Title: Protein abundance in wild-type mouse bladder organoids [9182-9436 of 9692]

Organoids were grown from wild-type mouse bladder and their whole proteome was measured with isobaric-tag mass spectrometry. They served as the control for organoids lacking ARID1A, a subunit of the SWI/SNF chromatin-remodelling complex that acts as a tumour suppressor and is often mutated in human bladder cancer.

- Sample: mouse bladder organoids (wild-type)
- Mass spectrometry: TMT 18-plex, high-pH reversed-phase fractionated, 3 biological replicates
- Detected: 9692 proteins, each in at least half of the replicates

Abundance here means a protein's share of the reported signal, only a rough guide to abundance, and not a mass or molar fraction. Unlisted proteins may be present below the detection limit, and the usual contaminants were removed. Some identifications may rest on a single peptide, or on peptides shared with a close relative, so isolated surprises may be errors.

Rassf9 (Ras association domain-containing protein 9) [A0A1X7SB70]: 0.65 ppm; H2-Ab1 (H-2 class II histocompatibility antigen, A-D beta chain) [P01921]: 0.65 ppm; Pde1c (Phosphodiesterase) [A0A0N4SWG4]: 0.64 ppm; Vmn2r83 (Vomeronasal 2, receptor 83) [A0A3B2WD89]: 0.64 ppm; Tssk1b (Testis-specific serine/threonine-protein kinase 1) [Q61241]: 0.64 ppm; Apol11a (Apolipoprotein L 11a) [E9PZG0]: 0.64 ppm; Pglyrp1 (Peptidoglycan recognition protein 1) [O88593]: 0.64 ppm; Plat (Tissue-type plasminogen activator) [P11214]: 0.64 ppm; Arid3a (AT-rich interactive domain-containing protein 3A) [Q62431]: 0.64 ppm.
Pde1a (Dual specificity calcium/calmodulin-dependent 3',5'-cyclic nucleotide phosphodiesterase 1A) [Q61481]: 0.63 ppm; Cyp4v2 (Cytochrome P450 4V2) [Q9DBW0]: 0.63 ppm; Oip5 (Protein Mis18-beta) [A2AQ14]: 0.63 ppm; Nav3 (Neuron navigator 3) [Q80TN7]: 0.63 ppm; Prkab2 (5'-AMP-activated protein kinase subunit beta-2) [Q6PAM0]: 0.63 ppm; Olfr937 (Olfactory receptor) [Q9EQB4]: 0.63 ppm; Tmprss13 (Transmembrane protease serine 13) [Q5U405]: 0.63 ppm; Serpinb10 (Serpin B10) [Q8K1K6]: 0.63 ppm; Znrf1 (E3 ubiquitin-protein ligase ZNRF1) [E9PZB7]: 0.63 ppm.
Or5ap2 (Olfactory receptor 5AP2) [Q8VFK7]: 0.63 ppm; Rnf170 (E3 ubiquitin-protein ligase RNF170) [F6UDR6]: 0.63 ppm; Ssbp4 (Single stranded DNA-binding protein 4) [Q3U4B1]: 0.63 ppm; Insig2 (Insulin-induced gene 2 protein) [E0CZ00]: 0.63 ppm; Prelid2 (PRELI domain-containing protein 2) [Q0VBB0]: 0.63 ppm; Ubqln3 (Ubiquilin-3) [Q8C5U9]: 0.63 ppm; Alkbh2 (DNA oxidative demethylase ALKBH2) [Q6P6J4]: 0.62 ppm; Gpr165 (G-protein coupled receptor 165) [Q3V3A3]: 0.62 ppm; Mzt1 (Mitotic-spindle organizing protein 1) [Q8BUR9]: 0.62 ppm.
Myl6b (Myosin light chain 6B) [Q8CI43]: 0.62 ppm; Rnf113a1 (Ring finger protein 113A1) [Q8R3P8]: 0.62 ppm; Armc7 (Armadillo repeat-containing protein 7) [Q3UJZ3]: 0.62 ppm; Myorg (Myogenesis-regulating glycosidase) [Q69ZQ1]: 0.62 ppm; Rara (Retinoic acid receptor alpha) [P11416]: 0.62 ppm; Plin4 (Perilipin-4) [A0A571BEC9]: 0.62 ppm; Tuba8 (Tubulin alpha-8 chain) [Q9JJZ2]: 0.62 ppm; Q8BN57 (Protein C3orf33 homolog): 0.62 ppm; Slc11a2 (Natural resistance-associated macrophage protein 2) [P49282]: 0.62 ppm.
Fbxo36 (F-box only protein 36) [Q9CQ24]: 0.61 ppm; Usp9y (Ubiquitin carboxyl-terminal hydrolase 9Y) [F8VPU6]: 0.61 ppm; Armcx5 (Armadillo repeat-containing X-linked protein 5) [Q3UZB0]: 0.61 ppm; Slc8b1 (Mitochondrial sodium/calcium exchanger protein) [Q925Q3]: 0.61 ppm; Parpbp (PARP-1 binding protein) [E9QAI0]: 0.61 ppm; Zscan20 (Zinc finger and SCAN domain-containing protein 20) [B2KFW1]: 0.61 ppm; Gdpd5 (Glycerophosphodiester phosphodiesterase domain-containing protein 5) [Q640M6]: 0.61 ppm; Lrp1b (Low-density lipoprotein receptor-related protein 1B) [Q9JI18]: 0.6 ppm; Znf414 (Zinc finger protein 414) [Q9DCK4]: 0.6 ppm.
Rap1gap2 (Rap1 GTPase-activating protein 2) [Q5SVL6]: 0.6 ppm; Mmp28 (Matrix metallopeptidase 28 (Epilysin)) [Q8CGV5]: 0.6 ppm; Znf12 (Zinc finger protein 12) [Q7TSI0]: 0.6 ppm; Trpm8 (Transient receptor potential cation channel subfamily M member 8) [Q8R4D5]: 0.6 ppm; Cyp2j12 (Cytochrome P450, family 2, subfamily j, polypeptide 12) [G3UXT0]: 0.6 ppm; Zfp236 (Zinc finger protein 236) [S4R299]: 0.6 ppm; Tgm6 (Transglutaminase 6) [Q8BM11]: 0.6 ppm; Acat3 (Acetyl-Coenzyme A acetyltransferase 3) [Q80X81]: 0.6 ppm; LTO1 (ABCE maturation factor) [Q3TF33]: 0.6 ppm.
Tmem183 (Transmembrane protein 183) [Q9JJB9]: 0.6 ppm; Atf6 (Cyclic AMP-dependent transcription factor ATF-6 alpha) [F6VAN0]: 0.6 ppm; Srrd (SRR1-like protein) [Q8K2M3]: 0.6 ppm; Nol4l (Nucleolar protein 4-like) [Q3TZG8]: 0.59 ppm; Ly75 (Lymphocyte antigen 75) [Q60767]: 0.59 ppm; Glra1 (Glycine receptor subunit alpha-1) [Q64018]: 0.59 ppm; Vmn1r68 (Vomeronasal type-1 receptor) [A0A494BAG0]: 0.59 ppm; Ube2w (Ubiquitin-conjugating enzyme E2 W) [Q3V321]: 0.59 ppm; Zfp68 (KRAB-containing zinc-finger protein KRAZ2) [Q9Z116]: 0.59 ppm.
Prl2b1 (Prolactin-2B1) [Q9DAZ2]: 0.59 ppm; Ezh1 ([Histone H3]-lysine(27) N-trimethyltransferase) [A0A0R4J1C0]: 0.59 ppm; Cep72 (Centrosomal protein of 72 kDa) [Q9D3R3]: 0.58 ppm; Brpf3 (Bromodomain and PHD finger-containing protein 3) [A0A3B2W3T2]: 0.58 ppm; Kctd14 (Potassium channel tetramerisation domain-containing 14) [A0A0U1RPG8]: 0.58 ppm; Syn1 (Synapsin-1) [O88935]: 0.57 ppm; Slc25a33 (Solute carrier family 25 member 33) [Q3TZX3]: 0.57 ppm; Upk3b (Uroplakin-3b) [A0A0R4J0S8]: 0.57 ppm; Abcc9 (ATP-binding cassette sub-family C member 9) [E9PUE8]: 0.57 ppm.
Sval1 (Prolactin-induced protein) [Q9D2X6]: 0.57 ppm; Gm11992 (Uncharacterized protein C7orf57 homolog) [Q5SS90]: 0.56 ppm; Dusp16 (Protein-serine/threonine phosphatase) [Q6PCP3]: 0.56 ppm; Clcn6 (Chloride transport protein 6) [E9Q741]: 0.56 ppm; Kdm8 (Bifunctional peptidase and arginyl-hydroxylase JMJD5) [Q9CXT6]: 0.56 ppm; Klhl29 (Kelch-like protein 29) [A0A1W2P6N5]: 0.56 ppm; Asb1 (Ankyrin repeat and SOCS box protein 1) [A0A087WQE9]: 0.56 ppm; Il17rc (Interleukin-17 receptor C) [F7AR97]: 0.56 ppm; Zscan25 (Zinc finger and SCAN domain-containing 25) [B2RX31]: 0.56 ppm.
Hao2 (2-Hydroxyacid oxidase 2) [Q9NYQ2]: 0.55 ppm; Serpina3n (Serine protease inhibitor A3N) [G3X8T9]: 0.55 ppm; Samd8 (Sphingomyelin synthase-related protein 1) [Q9DA37]: 0.55 ppm; Bclaf3 (BCLAF1 and THRAP3 family member 3) [A2AG58]: 0.55 ppm; Dnlz (DNL-type zinc finger protein) [Q9D113]: 0.55 ppm; Misp (Mitotic interactor and substrate of PLK1) [Q9D279]: 0.55 ppm; Cuedc2 (CUE domain-containing protein 2) [Q9CXX9]: 0.55 ppm; Tesk1 (Dual specificity testis-specific protein kinase 1) [O70146]: 0.54 ppm; Znf235 (Zinc finger protein 235) [Q61116]: 0.54 ppm.
Calr4 (Calreticulin) [Q3TQS0]: 0.54 ppm; Pdzk1 (Na(+)/H(+) exchange regulatory cofactor NHE-RF3) [Q9JIL4]: 0.54 ppm; Zgrf1 (5'-3' DNA helicase ZGRF1) [Q0VGT4]: 0.54 ppm; Sall4 (Sal-like protein 4) [A2AUZ7]: 0.54 ppm; Dazap2 (DAZ-associated protein 2) [Q9DCP9]: 0.54 ppm; Cc2d2a (Coiled-coil and C2 domain-containing protein 2A) [F6YZ61]: 0.54 ppm; Thbd (Thrombomodulin) [P15306]: 0.53 ppm; Atp1a4 (Sodium/potassium-transporting ATPase subunit alpha-4) [Q9WV27]: 0.53 ppm; COA4 (Cytochrome c oxidase assembly factor 4 homolog, mitochondrial) [Q8BT51]: 0.53 ppm.
Spata20 (Spermatogenesis-associated protein 20) [Q80YT5]: 0.53 ppm; Zmynd19 (Zinc finger MYND domain-containing protein 19) [Q9CQG3]: 0.53 ppm; Cftr (Cystic fibrosis transmembrane conductance regulator) [E9PVD7]: 0.53 ppm; Vmn2r58 (Vomeronasal 2, receptor 58) [A0A3B2W7Z5]: 0.53 ppm; Pigx (Phosphatidylinositol-glycan biosynthesis class X protein) [A0A087WSN5]: 0.53 ppm; BC024063 (cDNA sequence BC024063) [A0A1W2P7G7]: 0.52 ppm; Dusp4 (Dual specificity protein phosphatase 4) [Q8BFV3]: 0.52 ppm; Smim14 (Small integral membrane protein 14) [Q91VT8]: 0.52 ppm; Pradc1 (Protease-associated domain-containing protein 1) [A0A0N4SVX7]: 0.52 ppm.
Klhl38 (Kelch-like protein 38) [Q8BSF5]: 0.52 ppm; Rab6b (Ras-related protein Rab-6B) [P61294]: 0.51 ppm; Cpa5 (Carboxypeptidase A5) [E9PYY7]: 0.51 ppm; Ano9 (Anoctamin-9) [P86044]: 0.51 ppm; Rbm41 (RNA-binding protein 41) [Q8JZV4]: 0.51 ppm; Trmt9b (Probable tRNA methyltransferase 9B) [Q80WQ4]: 0.51 ppm; Spats2l (SPATS2-like protein) [Q91WJ7]: 0.51 ppm; Zfp764 (Zinc finger protein 764) [E9QAP1]: 0.51 ppm; Znf436 (Zinc finger protein 436) [Q8BPP0]: 0.51 ppm.
Tm2d3 (TM2 domain-containing protein 3) [Q8BJ83]: 0.51 ppm; Zc3h6 (Zinc finger CCCH domain-containing protein 6) [Q8BYK8]: 0.5 ppm; Efna1 (Ephrin-A1) [P52793]: 0.5 ppm; Zdhhc7 (Palmitoyltransferase ZDHHC7) [Q91WU6]: 0.5 ppm; Klhl22 (Kelch-like protein 22) [Q99JN2]: 0.5 ppm; Ppard (Peroxisome proliferator-activated receptor delta) [A0A3B2W7W2]: 0.5 ppm; Ccdc13 (Coiled-coil domain-containing protein 13) [D3YV10]: 0.5 ppm; Flrt1 (Leucine-rich repeat transmembrane protein FLRT1) [Q6RKD8]: 0.5 ppm; Chchd7 (Coiled-coil-helix-coiled-coil-helix domain-containing protein 7) [Q8K2Q5]: 0.49 ppm.
Lrrc75a (Leucine-rich repeat-containing protein 75A) [Q7TSF4]: 0.49 ppm; Usp18 (Ubl carboxyl-terminal hydrolase 18) [Q9WTV6]: 0.49 ppm; Phip (PH-interacting protein) [Q8VDD9]: 0.49 ppm; Zfp948 (Zinc finger protein 948) [Q6DFU8]: 0.48 ppm; Q9D8L0 (Uncharacterized protein C11orf52 homolog): 0.48 ppm; Agap2 (Arf-GAP with GTPase, ANK repeat and PH domain-containing protein 2) [Q3UHD9]: 0.48 ppm; Eda2r (Tumor necrosis factor receptor superfamily member 27) [Q8BX35]: 0.48 ppm; Vmac (Vimentin-type intermediate filament-associated coiled-coil protein) [Q8BP01]: 0.48 ppm; Prr15 (Proline-rich protein 15) [Q9D1T5]: 0.48 ppm.
Egln2 (Prolyl hydroxylase EGLN2) [Q91YE2]: 0.48 ppm; Col16a1 (Collagen alpha-1(XVI) chain) [E9Q0X4]: 0.48 ppm; Itpripl1 (Inositol 1,4,5-trisphosphate receptor-interacting protein-like 1) [A2ASA8]: 0.48 ppm; H2ac21 (Histone H2A type 2-B) [Q64522]: 0.48 ppm; Pbx3 (Pre-B-cell leukemia transcription factor 3) [O35317]: 0.48 ppm; Usp21 (Ubiquitin carboxyl-terminal hydrolase) [E9PUE2]: 0.48 ppm; Ppp1r14a (Protein phosphatase 1 regulatory subunit 14A) [Q91VC7]: 0.48 ppm; Gtdc1 (Glycosyltransferase-like domain-containing protein 1) [A0A0A0MQK2]: 0.48 ppm; Fgf2 (Fibroblast growth factor) [Q925A3]: 0.47 ppm.
Rrnad1 (Protein RRNAD1) [E0CYK3]: 0.47 ppm; Shh (Sonic hedgehog protein) [Q62226]: 0.47 ppm; B3galt5 (Beta-1,3-galactosyltransferase 5) [Q9JI67]: 0.47 ppm; Sox13 (Transcription factor SOX-13) [D3Z7I3]: 0.47 ppm; Tex16 (Testis-expressed gene 16) [A2RT18]: 0.47 ppm; Kif24 (Kinesin-like protein KIF24) [Q6NWW5]: 0.47 ppm; Zfp101 (Zinc finger protein 101) [Q8BP18]: 0.46 ppm; Rorb (Nuclear receptor ROR-beta) [Q8R1B8]: 0.46 ppm; Ubqln5 (Ubiquilin 5) [Q9D4I8]: 0.46 ppm.
Hoxa7 (Homeobox protein Hox-A7) [P02830]: 0.46 ppm; Gm6710 (Predicted gene 14391) [A2ART0]: 0.46 ppm; Fbxw5 (F-box/WD repeat-containing protein 5) [Q9QXW2]: 0.46 ppm; Nol3 (Nucleolar protein 3) [Q9D1X0]: 0.46 ppm; Apobr (Apolipoprotein B receptor) [Q8VBT6]: 0.46 ppm; Eepd1 (Endonuclease/exonuclease/phosphatase family domain-containing protein 1) [Q3TGW2]: 0.46 ppm; Tlr4 (Toll-like receptor 4) [Q9QUK6]: 0.46 ppm; Slc18b1 (MFS-type transporter SLC18B1) [E9PU92]: 0.46 ppm; Mgst1 (Microsomal glutathione S-transferase 1) [A0A0N4SV17]: 0.46 ppm.
Lipg (Endothelial lipase) [Q9WVG5]: 0.46 ppm; Pm20d1 (N-fatty-acyl-amino acid synthase/hydrolase PM20D1) [Q8C165]: 0.45 ppm; Zfat (Zinc finger protein ZFAT) [E0CX30]: 0.45 ppm; Coa6 (Cytochrome c oxidase assembly factor 6 homolog) [Q8BGD8]: 0.45 ppm; Tincr (TINCR ubiquitin domain-containing) [A0A1B0GRQ3]: 0.45 ppm; Emc9 (ER membrane protein complex subunit 9) [Q9DB76]: 0.45 ppm; Ces2c (Acylcarnitine hydrolase) [Q91WG0]: 0.45 ppm; Ccdc107 (Coiled-coil domain-containing protein 107) [Q9DCC3]: 0.45 ppm; Q9CR55 (UPF0547 protein C16orf87 homolog): 0.44 ppm.
Tbc1d7 (TBC1 domain family member 7) [A0A1Y7VN27]: 0.44 ppm; Tpte (Transmembrane phosphatase with tensin homology) [G5E8H5]: 0.44 ppm; Evc (Ellis-van Creveld syndrome protein homolog) [F6Z2D6]: 0.44 ppm; Angel1 (Protein angel homolog 1) [Q8VCU0]: 0.44 ppm; Tgfbi (Transforming growth factor-beta-induced protein ig-h3) [Q3UXJ2]: 0.44 ppm; Klhl15 (Kelch-like protein 15) [A2AAX3]: 0.44 ppm; Ercc6l2 (DNA excision repair protein ERCC-6-like 2) [Q9JIM3]: 0.44 ppm; A4galt (Lactosylceramide 4-alpha-galactosyltransferase) [Q67BJ4]: 0.44 ppm; Ptp4a3 (Protein tyrosine phosphatase type IVA 3) [Q9D658]: 0.43 ppm.
Znf692 (Zinc finger protein 692) [Q3U381]: 0.43 ppm; Csnk1g2 (Casein kinase I isoform gamma-2) [Q8BVP5]: 0.43 ppm; Etaa1 (Ewing's tumor-associated antigen 1 homolog) [Q5SVT3]: 0.43 ppm; sp[15]: 0.43 ppm; Kcng3 (Voltage-gated potassium channel regulatory subunit KCNG3) [P59053]: 0.43 ppm; Myl9 (Myosin regulatory light polypeptide 9) [Q9CQ19]: 0.43 ppm; Adam8 (Disintegrin and metalloproteinase domain-containing protein 8) [E9Q359]: 0.43 ppm; Wdr25 (WD repeat-containing protein 25) [E9Q349]: 0.43 ppm; Mettl4 (Mettl4 protein) [A4FTY8]: 0.43 ppm.
Morc4 (MORC family CW-type zinc finger protein 4) [Q8BMD7]: 0.43 ppm; Srcin1 (SRC kinase signaling inhibitor 1) [Q9QWI6]: 0.43 ppm; Fcf1 (rRNA-processing protein FCF1 homolog) [Q9CTH6]: 0.43 ppm; Tmem45a2 (2310005G13Rik protein) [B7ZWJ5]: 0.42 ppm; Dennd1b (DENN domain-containing protein 1B) [Q3U1T9]: 0.42 ppm; Serinc3 (Serine incorporator 3) [Q9QZI9]: 0.42 ppm; Igf2bp1 (Insulin-like growth factor 2 mRNA-binding protein 1) [O88477]: 0.42 ppm; Slit2 (Slit homolog 2 protein) [G3X909]: 0.42 ppm; Tmem143 (Transmembrane protein 143) [Q8VD26]: 0.42 ppm.
Gm20604 (Predicted gene 20604) [F8WIA3]: 0.42 ppm; Tmem64 (Transmembrane protein 64) [Q3U145]: 0.42 ppm; Lrp12 (Low-density lipoprotein receptor-related protein 12) [Q8BUJ9]: 0.42 ppm; Npdc1 (Neural proliferation differentiation and control protein 1) [A2AJ23]: 0.42 ppm; Ercc8 (DNA excision repair protein ERCC-8) [Q8CFD5]: 0.42 ppm; Pimreg (Protein PIMREG) [Q5RIU1]: 0.41 ppm; Sgms2 (Phosphatidylcholine:ceramide cholinephosphotransferase 2) [Q9D4B1]: 0.41 ppm; Zfp788 (Zinc finger protein 788) [E9PZ68]: 0.41 ppm; Zxdc (Zinc finger protein ZXDC) [Q8C8V1]: 0.41 ppm.
Tgfb2 (Transforming growth factor beta) [A0A0A6YXU9]: 0.41 ppm; Mbd4 (Methyl-CpG-binding domain protein 4) [Q9Z2D7]: 0.41 ppm; Krba1 (Protein KRBA1) [A0A140T8R3]: 0.41 ppm; Fbxw17 (F-box and WD-40 domain protein 17) [Q8CFE8]: 0.41 ppm; Acer3 (Alkaline ceramidase 3) [Q9D099]: 0.41 ppm; Cbx7 (Chromobox protein homolog 7) [Q8VDS3]: 0.41 ppm; Hs3st3a1 (Heparan sulfate glucosamine 3-O-sulfotransferase 3A1) [Q8BKN6]: 0.41 ppm; Ggt5 (Glutathione hydrolase 5 proenzyme) [A0A087WSM3]: 0.41 ppm; 1700006A11Rik (1700006A11Rik protein) [B9EHI3]: 0.41 ppm.
Tcf19 (Transcription factor 19-like protein) [Q99KJ5]: 0.4 ppm; Depdc1a (DEP domain-containing protein 1A) [D3Z6J1]: 0.4 ppm; Obsl1 (Obscurin-like protein 1) [D3YYU8]: 0.4 ppm; E2f5 (Transcription factor E2F5) [Q61502]: 0.4 ppm; Grm8 (Glutamate receptor, metabotropic 8) [Q05BD6]: 0.4 ppm; Klhl21 (Kelch-like protein 21) [Q3U410]: 0.4 ppm; Proser3 (Proline and serine-rich protein 3) [A0A1L1SQ61]: 0.4 ppm; Coprs (Coordinator of PRMT5 and differentiation stimulator) [Q9CQ13]: 0.4 ppm; Col4a6 (Collagen, type IV, alpha 6) [B1AVK5]: 0.39 ppm.
Thap1 (THAP domain-containing protein 1) [Q8CHW1]: 0.39 ppm; Jrkl (Jerky protein homolog-like) [B2RRL2]: 0.39 ppm; Bbip1 (BBSome-interacting protein 1) [J3QMK2]: 0.39 ppm; Adcy7 (Adenylate cyclase type 7) [A0A1B0GT56]: 0.39 ppm; Ppp1r3f (Protein phosphatase 1 regulatory subunit 3F) [Q9JIG4]: 0.39 ppm; Myt1 (Myelin transcription factor 1) [Q8CFC2]: 0.39 ppm; Ccdc77 (Coiled-coil domain-containing protein 77) [D6RHN3]: 0.39 ppm; Rnf217 (E3 ubiquitin-protein ligase RNF217) [D3YYI7]: 0.39 ppm; Map7d2 (MAP7 domain-containing protein 2) [A2AG50]: 0.38 ppm.
Aqp3 (Aquaporin-3) [Q8R2N1]: 0.38 ppm; Cdadc1 (Cytidine and dCMP deaminase domain-containing protein 1) [G3UW39]: 0.38 ppm; D5Ertd579e (DNA segment, Chr 5, ERATO Doi 579,-expressed) [E9QPJ5]: 0.38 ppm; Plvap (Plasmalemma vesicle-associated protein) [G3X924]: 0.38 ppm; Pla2r1 (Secretory phospholipase A2 receptor) [Q62028]: 0.38 ppm; Pcsk6 (Proprotein convertase subtilisin/kexin type 6) [E9Q4D0]: 0.38 ppm; Upk3a (Uroplakin-3a) [Q9JKX8]: 0.38 ppm; Brf1 (Transcription factor IIIB 90 kDa subunit) [Q8CFK2]: 0.38 ppm; Hipk2 (Homeodomain-interacting protein kinase 2) [A0A0R4J204]: 0.37 ppm.
Rhoq (Rho-related GTP-binding protein RhoQ) [Q8R527]: 0.37 ppm; Aarsd1 (Alanyl-tRNA editing protein Aarsd1) [Q3THG9]: 0.37 ppm; Csta2 (2010005H15Rik protein) [Q9D8D6]: 0.37 ppm; Clec2f (C-type lectin domain family 2 member F) [F5CSM8]: 0.37 ppm; Glipr1 (Glioma pathogenesis-related protein 1) [Q9CWG1]: 0.37 ppm; Znf276 (Zinc finger protein 276) [Q8CE64]: 0.37 ppm; Fermt3 (Fermitin family homolog 3) [Q8K1B8]: 0.37 ppm; Dnah1 (Dynein axonemal heavy chain 1) [E9Q8T7]: 0.37 ppm; Plcb4 (1-phosphatidylinositol 4,5-bisphosphate phosphodiesterase) [Q91UZ1]: 0.37 ppm.
Slc35a3 (UDP-N-acetylglucosamine transporter) [E9Q3V2]: 0.37 ppm; Prl7d1 (Prolactin-7D1) [Q9DAY8]: 0.37 ppm; Kctd21 (BTB/POZ domain-containing protein KCTD21) [B2RTJ2]: 0.36 ppm.